== Chromatin proteome of human U2OS cells after 5 min H2O2 versus untreated ==

Wild-type U2OS cells were exposed to hydrogen peroxide for 5 minutes or left untreated, and their chromatin-bound fractions were compared by label-free mass spectrometry. Hydrogen peroxide generates oxidative DNA lesions and single-strand breaks that rapidly activate PARP1.

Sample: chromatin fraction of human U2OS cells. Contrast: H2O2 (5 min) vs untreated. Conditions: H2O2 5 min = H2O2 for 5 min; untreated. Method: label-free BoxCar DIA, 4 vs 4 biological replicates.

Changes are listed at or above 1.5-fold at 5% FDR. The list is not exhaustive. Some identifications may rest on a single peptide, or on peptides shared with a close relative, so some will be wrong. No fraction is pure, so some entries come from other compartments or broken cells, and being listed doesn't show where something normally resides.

Of 5031 proteins tested, 98 were higher and 35 lower in “H2O2 5 min” than in “untreated”.

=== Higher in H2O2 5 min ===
Small ubiquitin-related modifier 3 (SUMO3/SUMO2/SUMO4) [P55854]: 6.1-fold, 4/4 agree; Switch-associated protein 70 (SWAP70) [Q9UH65]: 4.5-fold, 4/4 agree; Guanine nucleotide exchange factor VAV2 (VAV2) [P52735]: 4.4-fold, 4/4 agree; Nucleoside diphosphate kinase B (NME2) [P22392]: 4-fold, 4/4 agree; Ubiquitin domain-containing protein UBFD1 (UBFD1) [O14562]: 3.9-fold, 3/3 agree; Charged multivesicular body protein 2a (CHMP2A) [O43633]: 3.9-fold, 4/4 agree; RAC-beta serine/threonine-protein kinase (AKT2) [P31751]: 3.7-fold, 4/4 agree; m7GpppN-mRNA hydrolase (DCP2) [Q8IU60]: 3.4-fold, 4/4 agree; Oxysterol-binding protein 1 (OSBP) [P22059]: 3.2-fold, 4/4 agree; Phospholipid hydroperoxide glutathione peroxidase GPX4 (GPX4) [P36969]: 3.1-fold, 4/4 agree; Pleckstrin-2 (PLEK2) [Q9NYT0]: 3-fold, 4/4 agree; Ribonuclease inhibitor (RNH1) [P13489]: 2.9-fold, 4/4 agree; MYG1 exonuclease (MYG1) [Q9HB07]: 2.8-fold, 4/4 agree; Histone acetyltransferase type B catalytic subunit (HAT1) [O14929]: 2.8-fold, 4/4 agree; E3 ubiquitin-protein ligase RNF114 (RNF114) [Q9Y508]: 2.8-fold, 4/4 agree; Pleckstrin homology-like domain family B member 1 (PHLDB1) [Q86UU1]: 2.8-fold, 4/4 agree; Nucleoside diphosphate kinase A (NME1) [P15531]: 2.6-fold, 4/4 agree; Integrator complex assembly factor BRAT1 (BRAT1) [Q6PJG6]: 2.6-fold, 4/4 agree; Protein transport protein Sec16A (SEC16A) [O15027]: 2.5-fold, 4/4 agree; LIM domain-containing protein 1 (LIMD1) [Q9UGP4]: 2.5-fold, 4/4 agree.
Protein PML (PML) [P29590]: 2.5-fold, 4/4 agree; Protein LSM14 homolog A (LSM14A) [Q8ND56]: 2.4-fold, 4/4 agree; Tyrosine-protein phosphatase non-receptor type 23 (PTPN23) [Q9H3S7]: 2.4-fold, 4/4 agree; ATP-citrate synthase (ACLY) [P53396]: 2.4-fold, 4/4 agree; Serine/threonine-protein phosphatase 2A 55 kDa regulatory subunit B alpha isoform (PPP2R2A) [P63151]: 2.4-fold, 4/4 agree; Activating transcription factor 7-interacting protein 1 (ATF7IP) [Q6VMQ6]: 2.4-fold, 4/4 agree; Aspartyl aminopeptidase (DNPEP) [Q9ULA0]: 2.3-fold, 4/4 agree; Chromodomain-helicase-DNA-binding protein 1-like (CHD1L) [Q86WJ1]: 2.3-fold, 4/4 agree; 5'-AMP-activated protein kinase subunit gamma-1 (PRKAG1) [P54619]: 2.3-fold, 4/4 agree; RNA exonuclease 1 homolog (REXO1) [Q8N1G1]: 2.2-fold, 4/4 agree; Ribonucleoside-diphosphate reductase large subunit (RRM1) [P23921]: 2.2-fold, 4/4 agree; Serine-protein kinase ATM (ATM) [Q13315]: 2.2-fold, 4/4 agree; Phosphatidylinositol-3-phosphatase SAC1 (SACM1L) [Q9NTJ5]: 2.1-fold, 4/4 agree; Thyroid receptor-interacting protein 6 (TRIP6) [Q15654]: 2.1-fold, 4/4 agree; Mini-chromosome maintenance complex-binding protein (MCMBP) [Q9BTE3]: 2-fold, 4/4 agree; SHC-transforming protein 1 (SHC1) [P29353]: 2-fold, 4/4 agree; Lipoma-preferred partner (LPP) [Q93052]: 2-fold, 4/4 agree; Rho guanine nucleotide exchange factor 12 (ARHGEF12) [Q9NZN5]: 2-fold, 4/4 agree; Enhancer of mRNA-decapping protein 3 (EDC3) [Q96F86]: 2-fold, 4/4 agree; Glutathione peroxidase 1 (GPX1) [P07203]: 2-fold, 4/4 agree.
E3 ubiquitin-protein ligase RNF220 (RNF220) [Q5VTB9]: 2-fold, 4/4 agree; Ubiquitin carboxyl-terminal hydrolase 9X (USP9X) [Q93008]: 2-fold, 4/4 agree; Integrator complex subunit 6 (INTS6) [Q9UL03]: 2-fold, 4/4 agree; Tensin-3 (TNS3) [Q68CZ2]: 1.9-fold, 4/4 agree; Serine/threonine-protein phosphatase 2A 56 kDa regulatory subunit delta isoform (PPP2R5D) [Q14738]: 1.9-fold, 4/4 agree; 5'-AMP-activated protein kinase catalytic subunit alpha-1 (PRKAA1) [Q13131]: 1.9-fold, 4/4 agree; Ubiquitin carboxyl-terminal hydrolase 8 (USP8) [P40818]: 1.9-fold, 4/4 agree; Enhancer of mRNA-decapping protein 4 (EDC4) [Q6P2E9]: 1.9-fold, 4/4 agree; Ketosamine-3-kinase (FN3KRP) [Q9HA64]: 1.9-fold, 4/4 agree; Glycerol-3-phosphate dehydrogenase, mitochondrial (GPD2) [P43304]: 1.9-fold, 4/4 agree; Ubiquitin-like modifier-activating enzyme 1 (UBA1) [P22314]: 1.9-fold, 4/4 agree; Unconventional myosin-VI (MYO6) [Q9UM54]: 1.9-fold, 4/4 agree; Oxysterol-binding protein-related protein 10 (OSBPL10) [Q9BXB5]: 1.9-fold, 4/4 agree; DCC-interacting protein 13-beta (APPL2) [Q8NEU8]: 1.8-fold, 4/4 agree; Thioredoxin-dependent peroxide reductase, mitochondrial (PRDX3) [P30048]: 1.8-fold, 4/4 agree; Vacuolar protein-sorting-associated protein 36 (VPS36) [Q86VN1]: 1.8-fold, 4/4 agree; Zinc finger protein 496 (ZNF496) [Q96IT1]: 1.8-fold, 4/4 agree; Proliferating cell nuclear antigen (PCNA) [P12004]: 1.8-fold, 4/4 agree; Integrator complex subunit 9 (INTS9) [Q9NV88]: 1.8-fold, 4/4 agree; UTP--glucose-1-phosphate uridylyltransferase (UGP2) [Q16851]: 1.8-fold, 4/4 agree.
Breast cancer type 1 susceptibility protein (BRCA1) [P38398]: 1.8-fold, 4/4 agree; Plastin-3 (PLS3) [P13797]: 1.7-fold, 4/4 agree; Translationally-controlled tumor protein (TPT1) [P13693]: 1.7-fold, 4/4 agree; Integrator complex subunit 1 (INTS1) [Q8N201]: 1.7-fold, 4/4 agree; Integrator complex subunit 2 (INTS2) [Q9H0H0]: 1.7-fold, 4/4 agree; A-kinase anchor protein 8-like (AKAP8L) [Q9ULX6]: 1.7-fold, 4/4 agree; S-adenosylhomocysteine hydrolase-like protein 1 (AHCYL1) [O43865]: 1.7-fold, 4/4 agree; Serine/threonine-protein kinase Nek7 (NEK7) [Q8TDX7]: 1.7-fold, 4/4 agree; Integrator complex subunit 6-like (INTS6L/INTS6) [Q5JSJ4]: 1.7-fold, 4/4 agree; E3 ubiquitin-protein ligase UBR5 (UBR5) [O95071]: 1.7-fold, 4/4 agree; E3 ubiquitin-protein ligase DTX3L (DTX3L) [Q8TDB6]: 1.7-fold, 4/4 agree; Integrator complex subunit 5 (INTS5) [Q6P9B9]: 1.7-fold, 4/4 agree; LIM and calponin homology domains-containing protein 1 (LIMCH1) [Q9UPQ0]: 1.7-fold, 4/4 agree; 14-3-3 protein sigma (SFN) [P31947]: 1.7-fold, 4/4 agree; L-aminoadipate-semialdehyde dehydrogenase-phosphopantetheinyl transferase (AASDHPPT) [Q9NRN7]: 1.7-fold, 4/4 agree; Tyrosine-protein phosphatase non-receptor type 11 (PTPN11) [Q06124]: 1.7-fold, 4/4 agree; Exportin-5 (XPO5) [Q9HAV4]: 1.7-fold, 4/4 agree; MOB-like protein phocein (MOB4) [Q9Y3A3]: 1.7-fold, 4/4 agree; Striatin-4 (STRN4) [Q9NRL3]: 1.7-fold, 4/4 agree; Small ubiquitin-related modifier 1 (SUMO1) [P63165]: 1.6-fold, 4/4 agree.
DNA ligase 1 (LIG1) [P18858]: 1.6-fold, 4/4 agree; Palladin (PALLD) [Q8WX93]: 1.6-fold, 4/4 agree; Integrator complex subunit 8 (INTS8) [Q75QN2]: 1.6-fold, 4/4 agree; Oxysterol-binding protein-related protein 8 (OSBPL8) [Q9BZF1]: 1.6-fold, 4/4 agree; Thymidine kinase, cytosolic (TK1) [P04183]: 1.6-fold, 4/4 agree; 6-phosphogluconate dehydrogenase, decarboxylating (PGD) [P52209]: 1.6-fold, 4/4 agree; Nucleus accumbens-associated protein 1 (NACC1) [Q96RE7]: 1.6-fold, 4/4 agree; Arginine-glutamic acid dipeptide repeats protein (RERE) [Q9P2R6]: 1.6-fold, 4/4 agree; Glutathione S-transferase LANCL1 (LANCL1) [O43813]: 1.6-fold, 4/4 agree; E3 ubiquitin-protein ligase RAD18 (RAD18) [Q9NS91]: 1.6-fold, 4/4 agree; Epidermal growth factor receptor kinase substrate 8-like protein 2 (EPS8L2) [Q9H6S3]: 1.6-fold, 4/4 agree; RNA polymerase II elongation factor ELL (ELL) [P55199]: 1.6-fold, 4/4 agree; Bifunctional phosphoribosylaminoimidazole carboxylase/phosphoribosylaminoimidazole succinocarboxamide synthetase (PAICS) [P22234]: 1.5-fold, 4/4 agree; Integrator complex subunit 12 (INTS12) [Q96CB8]: 1.5-fold, 4/4 agree; Crk-like protein (CRKL) [P46109]: 1.5-fold, 4/4 agree; Zinc finger CCCH domain-containing protein 4 (ZC3H4) [Q9UPT8]: 1.5-fold, 4/4 agree; Fascin (FSCN1) [Q16658]: 1.5-fold, 4/4 agree; Liprin-alpha-1 (PPFIA1) [Q13136]: 1.5-fold, 4/4 agree.

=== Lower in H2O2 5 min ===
Protein Niban 2 (NIBAN2) [Q96TA1]: 3.1-fold, 4/4 agree; Golgin subfamily A member 4 (GOLGA4) [Q13439]: 2.7-fold, 4/4 agree; Target of rapamycin complex subunit LST8 (MLST8) [Q9BVC4]: 2.5-fold, 4/4 agree; Regulatory-associated protein of mTOR (RPTOR) [Q8N122]: 2.2-fold, 4/4 agree; Delta-1-pyrroline-5-carboxylate synthase (ALDH18A1) [P54886]: 2.1-fold, 4/4 agree; mRNA decay activator protein ZFP36L1 (ZFP36L1) [Q07352]: 2.1-fold, 4/4 agree; Mitochondrial-processing peptidase subunit beta (PMPCB) [O75439]: 2.1-fold, 4/4 agree; Glycosaminoglycan xylosylkinase (FAM20B) [O75063]: 1.9-fold, 4/4 agree.
Hepatocyte growth factor receptor (MET/SRC) [P08581]: 1.9-fold, 4/4 agree; Ubiquitin carboxyl-terminal hydrolase 48 (USP48) [Q86UV5]: 1.9-fold, 4/4 agree; Acyl-CoA (8-3)-desaturase (FADS1) [O60427]: 1.9-fold, 4/4 agree; Mitochondrial-processing peptidase subunit alpha (PMPCA) [Q10713]: 1.8-fold, 4/4 agree; Alanine--tRNA ligase, mitochondrial (AARS2) [Q5JTZ9]: 1.8-fold, 4/4 agree; RalBP1-associated Eps domain-containing protein 1 (REPS1) [Q96D71]: 1.8-fold, 4/4 agree; E3 ubiquitin-protein ligase RNF113A (RNF113A) [O15541]: 1.7-fold, 4/4 agree; UPF0598 protein C8orf82 (C8orf82) [Q6P1X6]: 1.7-fold, 4/4 agree.
Threonine--tRNA ligase, mitochondrial (TARS2) [Q9BW92]: 1.7-fold, 4/4 agree; DNA replication licensing factor MCM6 (MCM6) [Q14566]: 1.7-fold, 4/4 agree; RalA-binding protein 1 (RALBP1) [Q15311]: 1.7-fold, 4/4 agree; Acyl-coenzyme A thioesterase 2, mitochondrial (ACOT2/ACOT1) [P49753]: 1.6-fold, 4/4 agree; Mitochondrial chaperone BCS1 (BCS1L) [Q9Y276]: 1.6-fold, 4/4 agree; Sequestosome-1 (SQSTM1) [Q13501]: 1.6-fold, 4/4 agree; Replication protein A 70 kDa DNA-binding subunit (RPA1) [P27694]: 1.6-fold, 4/4 agree; Tyrosine-protein phosphatase non-receptor type 1 (PTPN1) [P18031]: 1.6-fold, 4/4 agree.
DNA replication licensing factor MCM7 (MCM7) [P33993]: 1.6-fold, 4/4 agree; DNA replication licensing factor MCM4 (MCM4) [P33991]: 1.6-fold, 4/4 agree; Lon protease homolog, mitochondrial (LONP1) [P36776]: 1.6-fold, 4/4 agree; Replication protein A 14 kDa subunit (RPA3) [P35244]: 1.6-fold, 4/4 agree; DNA replication licensing factor MCM3 (MCM3) [P25205]: 1.6-fold, 4/4 agree; DNA replication licensing factor MCM2 (MCM2) [P49736]: 1.6-fold, 4/4 agree; Phenylalanine--tRNA ligase, mitochondrial (FARS2) [O95363]: 1.6-fold, 4/4 agree; Epidermal growth factor receptor substrate 15 (EPS15) [P42566]: 1.6-fold, 4/4 agree.
GRB10-interacting GYF protein 2 (GIGYF2) [Q6Y7W6]: 1.6-fold, 4/4 agree; Golgin subfamily B member 1 (GOLGB1) [Q14789]: 1.5-fold, 4/4 agree; Golgi integral membrane protein 4 (GOLIM4) [O00461]: 1.5-fold, 4/4 agree.

SUMO2/3 and the poly-ADP-ribose-dependent remodeller CHD1L rise early on chromatin, and RNF114 is already increased. Several MCM helicase subunits and RPA subunits are lower, consistent with replication being disturbed by the damage.